**ccmE (Cytochrome c-type biogenesis protein CcmE), Escherichia coli**

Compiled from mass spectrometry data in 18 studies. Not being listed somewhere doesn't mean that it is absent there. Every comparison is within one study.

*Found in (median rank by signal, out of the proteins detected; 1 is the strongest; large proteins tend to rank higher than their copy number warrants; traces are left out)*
cultured cells: rank 1400 of 2200 (12 studies, middle half 1200 to 1500)
cultured cells (Escherichia coli with Escherichia virus T7): rank 1700 of 2700 (1 study)
biofilm: rank 1800 of 2600 (1 study)

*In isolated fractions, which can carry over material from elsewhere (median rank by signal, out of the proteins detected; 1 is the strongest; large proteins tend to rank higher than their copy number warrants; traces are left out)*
cultured cells, 50S ribosomal particles: rank 170 of 860 (1 study)
cultured cells, membrane vesicles, gradient fraction 4: rank 540 of 2000 (1 study)

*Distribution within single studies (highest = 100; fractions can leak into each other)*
fractions of cultured cells: membrane vesicles, gradient fraction 4 100, membrane vesicles, gradient fraction 3 88, membrane vesicles, gradient fraction 5 79, membrane vesicles, gradient fraction 2 65, down to membrane vesicles 37

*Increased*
Escherichia coli ATCC 25922 grown to early stationary phase in Mueller-Hinton broth; nitroxoline-resistant mutant M7 vs wild type: 2.2x (n=4)
Escherichia coli ATCC 25922 grown to early stationary phase in Mueller-Hinton broth; nitroxoline-resistant mutant M10 vs wild type: 1.6x (n=4)

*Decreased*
Escherichia coli K-12 MG1655 cells grown in MOPS glucose minimal medium; aerobic vs anaerobic growth, wild type: 2.8x (n=3)
20S particles from sucrose gradients of Escherichia coli K-12 cells vs 30S ribosomal particles from sucrose gradients of Escherichia coli K-12 cells; 20S particles vs 30S particles, both in rneΔMTS strain: 3.6x (n=3)
Escherichia coli K-12 MG1655 cultures; 5x rnpA49 amplification vs rnpA49 parent, both at 30 C: 1.4x (n=2)

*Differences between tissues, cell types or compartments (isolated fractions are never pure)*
Escherichia coli K-12 MG1655 cells grown in LB to early stationary phase; Tris/Triton X-100-soluble fraction vs Tris-soluble fraction: quantified only in Triton-soluble (n=3)
Escherichia coli K-12 MG1655 cells grown in LB to early stationary phase; Tris/SDS-soluble fraction vs Tris-soluble fraction: quantified only in SDS-soluble (n=3)